Two-component system sensor histidine kinase/response regulator, hybrid (One-component system) (BT_3786) in Bacteroides thetaiotaomicron [Q8A180]

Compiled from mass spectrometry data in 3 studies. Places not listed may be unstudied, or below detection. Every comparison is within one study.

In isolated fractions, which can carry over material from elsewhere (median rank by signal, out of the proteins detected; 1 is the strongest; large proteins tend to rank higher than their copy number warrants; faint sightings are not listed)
  cultured cells, membranes; rank 800 of 3200 (1 study)

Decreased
  egg-white protein vs yeast protein as sole carbon source, in Bacteroides thetaiotaomicron VPI-5482 cultures in minimal medium: 8x (n=4)
  BT1221 (G6PDH) deletion vs wild type, in whole cells of Bacteroides thetaiotaomicron VPI-5482: 4.4x (n=6)